# dnaX (DNA polymerase III subunit gamma/tau) in Staphylococcus aureus

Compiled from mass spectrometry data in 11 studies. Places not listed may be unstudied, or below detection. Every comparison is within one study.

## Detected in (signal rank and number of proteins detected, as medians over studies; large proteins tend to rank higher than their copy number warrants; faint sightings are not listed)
cultured cells: #660 of 1300 (10 studies, middle half 530 to 660)

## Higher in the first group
pooled human serum (2 h) vs RPMI 1640 medium (2 h) — Staphylococcus aureus strain BPH2819 cultured cells — 3.5-fold (n=6)
cefazolin (16 µg/mL) vs untreated — Staphylococcus aureus USA300 JE2 cultures in BHI broth — 1.6-fold (n=3)
growth on bovine serum vs growth on BHI — Staphylococcus aureus JE2 (MRSA) cultures grown on agar — 1.7-fold (n=5)

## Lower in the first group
6 h vs 3 h of growth — secreted proteins from Staphylococcus aureus USA300 LAC cultures grown in TSB — 2.4-fold (n=4)